Calcium-regulated heat stable protein 1 (Carhsp1) in Mus musculus (entries 1 to 191 of 382)

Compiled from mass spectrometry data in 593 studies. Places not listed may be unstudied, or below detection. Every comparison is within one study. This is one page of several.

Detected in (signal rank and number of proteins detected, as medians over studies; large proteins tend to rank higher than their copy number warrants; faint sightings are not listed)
* oocytes and preimplantation embryos [#39 of 2600 (1 study)]
* oocytes [#130 of 2000 (8 studies, middle half 120 to 270)]
* podocytes [#320 of 7400 (1 study)]
* lens [#230 of 3100 (2 studies, 210 to 250)]
* gonadal adipose tissue [#340 of 6400 (1 study)]
* 1-cell embryo [#200 of 2000 (2 studies, 160 to 230)]
* renal proximal tubule cells [#200 of 2000 (1 study)]
* 2-cell embryo [#190 of 1800 (2 studies, 140 to 250)]
* MII oocytes [#300 of 3800 (4 studies, 110 to 660)]
* metaphase II oocytes [#210 of 1600 (1 study)]
* midbrain [#390 of 5100 (1 study)]
* large intestine [#480 of 7300 (1 study)]
* 4-cell embryo [#250 of 2000 (3 studies, 130 to 360)]
* adipose tissue [#460 of 6500 (1 study)]
* Renca cells [#190 of 920 (1 study)]
* ovary [#530 of 6900 (2 studies, 240 to 820)]
* orthotopic ovarian tumor [#200 of 930 (1 study)]
* pancreatic cancer cells [#560 of 7100 (1 study)]
* femur [#540 of 6200 (1 study)]
* neuroblastoma tumor [#620 of 8200 (2 studies, 410 to 840)]
* primary neurons [#660 of 9200 (1 study)]
* GT1-7 cells [#440 of 3700 (1 study)]
* kidney glomerulus [#720 of 8800 (1 study)]
* late 2-cell embryo [#560 of 5200 (2 studies, 240 to 880)]
* 8-cell embryo [#350 of 1900 (4 studies, 130 to 380)]
* late 1-cell embryo [#580 of 5200 (2 studies, 270 to 890)]
* visceral adipose tissue [#670 of 6300 (2 studies, 280 to 1100)]
* Hepa 1-6 cells [#670 of 6100 (2 studies, 590 to 740)]
* spinal cord stem cell cultures [#780 of 7700 (1 study)]
* pelvis [#700 of 6100 (1 study)]
* morula [#440 of 2400 (4 studies, 360 to 720)]
* small cell lung cancer cells [#680 of 5700 (1 study)]
* bone marrow [#610 of 4400 (4 studies, 370 to 1300)]
* nucleus pulposus [#620 of 4300 (1 study)]
* calvarial osteoblasts [#670 of 4800 (1 study)]
* forearm bone [#770 of 6400 (1 study)]
* subcutaneous adipose tissue [#760 of 6200 (2 studies, 380 to 1100)]
* round spermatids [#760 of 5200 (1 study)]
* hepatoma cells [#990 of 8600 (1 study)]
* granulosa cells [#610 of 3200 (1 study)]
* reticulocytes [#480 of 2000 (1 study)]
* Paneth cells (Mus musculus with Salmonella enterica) [#730 of 4600 (1 study)]
* testis [#810 of 5500 (8 studies, middle half 680 to 2000)]
* Paneth cells [#760 of 4600 (1 study)]
* germinal vesicle oocytes [#690 of 3800 (2 studies, 230 to 1200)]
* blood myeloid cells [#880 of 6000 (1 study)]
* pancreas [#1000 of 7000 (3 studies, 840 to 1800)]
* Hoxb8-derived neutrophils [#760 of 3900 (1 study)]
* epididymal white adipose tissue [#860 of 4800 (5 studies, 440 to 1800)]
* pericytes [#880 of 5000 (1 study)]
* 3T3-L1 adipocytes [#680 of 3000 (1 study)]
* astrocytes [#1100 of 6800 (2 studies, 1000 to 1100)]
* C2C12 cells [#1000 of 6100 (2 studies, 820 to 1200)]
* pancreatic epithelial cells [#950 of 5400 (1 study)]
* blastocyst [#850 of 4200 (5 studies, 490 to 1200)]
* skin fibroblasts [#1000 of 5400 (1 study)]
* retinal progenitor cells [#950 of 4700 (1 study)]
* glomerulus [#1100 of 6200 (4 studies, 610 to 1900)]
* mammary tumor cells [#740 of 2800 (2 studies, 690 to 790)]
* iKras PDAC cells [#1000 of 5100 (1 study)]
* gonadal white adipocytes [#1300 of 7600 (1 study)]
* subcutaneous white adipose tissue [#1100 of 6100 (3 studies, 360 to 1200)]
* brown adipose tissue [#910 of 3800 (12 studies, middle half 630 to 1300)]
* calvaria [#1000 of 4600 (1 study)]
* aorta [#1000 of 4400 (3 studies, 850 to 1200)]
* bEnd.3 cells [#1100 of 5300 (2 studies, 950 to 1300)]
* peritoneal macrophages [#1300 of 6800 (1 study)]
* cecum [#1000 of 4200 (1 study)]
* mast cells [#1300 of 6600 (1 study)]
* distal colon [#1300 of 6000 (1 study)]
* nucleus accumbens [#1200 of 5400 (1 study)]
* inhibitory forebrain neurons [#1000 of 3800 (1 study)]
* striatum [#1300 of 5700 (7 studies, 340 to 3700)]
* intestine [#1500 of 7600 (3 studies, 780 to 1800)]
* lung [#1300 of 5700 (19 studies, middle half 830 to 1900)]
* cerebellum [#1300 of 5500 (9 studies, middle half 1100 to 1500)]
* hypothalamus [#1400 of 6000 (7 studies, 880 to 2100)]
* proximal colon [#1400 of 5900 (1 study)]
* brainstem [#1200 of 5000 (2 studies)]
* colon [#1000 of 3300 (12 studies, middle half 890 to 1400)]
* full-grown oocytes [#1000 of 3200 (2 studies, 77 to 1900)]
* C2C12 myotubes [#1100 of 3800 (3 studies, 870 to 1900)]
* spinal cord [#1000 of 3300 (5 studies, 790 to 1300)]
* stomach [#1600 of 7700 (3 studies, 660 to 1600)]
* primary hepatocytes [#1300 of 4900 (2 studies, 560 to 2000)]
* AML12 cells [#1200 of 4100 (3 studies, 840 to 1700)]
* primary myoblasts [#1300 of 5000 (2 studies, 390 to 2200)]
* sublingual gland [#1200 of 3900 (1 study)]
* embryonic fibroblasts [#1400 of 5500 (23 studies, middle half 1200 to 2900)]
* cancer-associated fibroblasts [#1400 of 5500 (1 study)]
* small intestine [#1500 of 6000 (2 studies, 780 to 2200)]
* cortical cultures [#1300 of 4200 (1 study)]
* Hoxb8-derived macrophages [#1400 of 5100 (2 studies, 1200 to 1700)]
* small intestine epithelium [#1300 of 4200 (2 studies, 530 to 2000)]
* embryonic cerebral cortex [#1500 of 6200 (2 studies, 950 to 2200)]
* NIH-3T3 cells [#1400 of 4600 (8 studies, middle half 1100 to 2400)]
* thoracic aorta [#1800 of 7900 (1 study)]
* liver [#1400 of 5100 (77 studies, middle half 1000 to 1900)]
* thymus [#1800 of 7800 (3 studies, 1700 to 2000)]
* lung adenocarcinoma cells [#1500 of 5500 (1 study)]
* bone marrow inflammatory monocytes [#1700 of 6700 (1 study)]
* right atrium [#1500 of 5500 (2 studies, 1500 to 1600)]
* spleen [#1700 of 6600 (11 studies, middle half 1100 to 2100)]
* MEF cells [#1500 of 5100 (1 study)]
* reprogrammed hepatocytes [#1300 of 3800 (1 study)]
* skeletal muscle [#1300 of 3700 (5 studies, 1100 to 2300)]
* muscle stem cells [#1600 of 5900 (2 studies, 1500 to 1800)]
* cortical cultures (Mus musculus with Human alphaherpesvirus 1) [#1400 of 4100 (1 study)]
* glomeruli [#2100 of 9700 (1 study)]
* colonic mucus [#840 of 1500 (1 study)]
* lens fiber cells [#1100 of 2300 (1 study)]
* ileum [#1800 of 6100 (1 study)]
* skin [#1600 of 5100 (2 studies, 1300 to 1900)]
* olfactory bulb [#1600 of 5200 (2 studies, 1300 to 2000)]
* forebrain [#2000 of 7600 (1 study)]
* lung tumor [#1600 of 5000 (2 studies, 1300 to 1900)]
* frontal cortex [#1700 of 5400 (2 studies, 1300 to 2100)]
* Pfa1 cells [#1500 of 4100 (1 study)]
* MIN6 cells [#1800 of 5600 (2 studies, 1500 to 2000)]
* forepaw [#1000 of 1800 (1 study)]
* cortical neurons [#1800 of 5800 (6 studies, 780 to 3300)]
* liver sinusoidal endothelial cells [#1900 of 6500 (1 study)]
* ascites [#930 of 1500 (2 studies, 690 to 1200)]
* alveolar macrophages [#1500 of 4000 (1 study)]
* left atrium [#1800 of 5300 (2 studies, 1600 to 1900)]
* pancreatic islets [#1900 of 5900 (5 studies, 1100 to 2800)]
* corpus callosum [#1800 of 5100 (2 studies, 1000 to 2500)]
* muscle-tendon junction [#1400 of 3400 (1 study)]
* sperm [#1500 of 3800 (2 studies, 1400 to 1600)]
* dorsal root ganglion [#2200 of 7900 (3 studies, 2100 to 3100)]
* hippocampal neurons [#2100 of 7300 (2 studies, 1100 to 3200)]
* hepatocytes [#1800 of 5300 (4 studies, 280 to 3200)]
* Neuro-2a cells [#2200 of 7200 (2 studies, 1900 to 2500)]
* T cells [#2200 of 7400 (1 study)]
* submandibular gland [#1600 of 3900 (1 study)]
* blood plasma [#1000 of 1400 (3 studies, 580 to 1100)]
* neural stem cells [#1700 of 4000 (3 studies, 550 to 5200)]
* bone marrow pro/pre-B cells [#1700 of 4200 (1 study)]
* colon (Mus musculus with Citrobacter rodentium) [#1800 of 4700 (1 study)]
* jejunum [#2200 of 6700 (2 studies, 1600 to 2800)]
* sciatic nerve [#2100 of 6400 (5 studies, 1400 to 2200)]
* brain [#2000 of 5500 (34 studies, middle half 1600 to 2700)]
* cortex [#1700 of 4200 (3 studies, 410 to 2100)]
* saliva [#1300 of 2200 (1 study)]
* intestinal crypts [#1700 of 4100 (1 study)]
* spermatocytes [#2300 of 7000 (1 study)]
* intestinal epithelial cells [#2400 of 7300 (1 study)]
* cerebral cortex [#2200 of 6300 (11 studies, middle half 1900 to 2900)]
* cardiac endothelial cells [#1300 of 2100 (1 study)]
* hippocampus [#1900 of 4800 (29 studies, middle half 1300 to 2500)]
* kidney tubules [#2200 of 6100 (2 studies)]
* peripheral nerve [#1500 of 2900 (1 study)]
* CD8+ T cells [#2300 of 6700 (9 studies, middle half 1900 to 3200)]
* cerebrospinal fluid [#1400 of 2500 (2 studies, 1300 to 1500)]
* tendon [#1600 of 3000 (2 studies, 1500 to 1700)]
* synovial fluid [#1300 of 2000 (1 study)]
* mIMCD-3 cells [#2100 of 5100 (2 studies, 1900 to 2200)]
* heart [#2000 of 4500 (18 studies, middle half 1700 to 2600)]
* bone marrow neutrophils [#1900 of 4000 (3 studies, 880 to 2200)]
* hematopoietic progenitor cells [#2400 of 6600 (1 study)]
* blood basophils [#1800 of 3700 (1 study)]
* kidney (Mus musculus with Mouse kidney parvovirus) [#1400 of 2100 (1 study)]
* paw skin [#2500 of 6900 (2 studies, 2300 to 2800)]
* LM3 cells [#2300 of 5800 (1 study)]
* left ventricle [#2100 of 4900 (3 studies, 1900 to 2300)]
* neural progenitor cells [#2100 of 4600 (2 studies, 1200 to 2900)]
* intestinal organoids [#2100 of 4600 (3 studies, 1400 to 2400)]
* colon epithelial cells [#2100 of 4700 (3 studies, 1000 to 2100)]
* neocortex [#2200 of 5100 (1 study)]
* lineage-negative bone marrow cells [#2000 of 4000 (1 study)]
* heart left ventricle [#1900 of 3500 (2 studies, 1400 to 2300)]
* kidney [#2400 of 5900 (17 studies, middle half 1400 to 2800)]
* spinal cord neural stem cells [#2300 of 5400 (1 study)]
* activated splenocytes [#2300 of 5000 (1 study)]
* cortico-hippocampal neurons [#2000 of 3800 (1 study)]
* E0771 cells [#2500 of 6000 (1 study)]
* natural killer cells [#2200 of 4600 (2 studies, 1700 to 2600)]
* NCU10K cells [#1900 of 3600 (1 study)]
* spermatogonia [#2800 of 7300 (1 study)]
* thalamus [#3100 of 8800 (1 study)]
* soleus muscle [#2300 of 4800 (5 studies, 970 to 2600)]
* quadriceps muscle [#2200 of 4200 (2 studies, 1400 to 2900)]
* back skin [#2000 of 3600 (1 study)]
* brain endothelial cells [#2500 of 5500 (3 studies, 1300 to 2700)]
* MutuDC cells [#2800 of 6400 (1 study)]
* lung fibroblasts [#2900 of 7100 (1 study)]
* bone marrow-derived macrophages [#2700 of 6200 (7 studies, 2100 to 3800)]
* embryonic stem cells [#2400 of 4900 (21 studies, middle half 2200 to 3100)]
* cortical thymic epithelial cells [#1900 of 2900 (1 study)]
* right ventricle [#2500 of 4900 (3 studies, 2400 to 2900)]
* pluripotent stem cells [#2900 of 7000 (1 study)]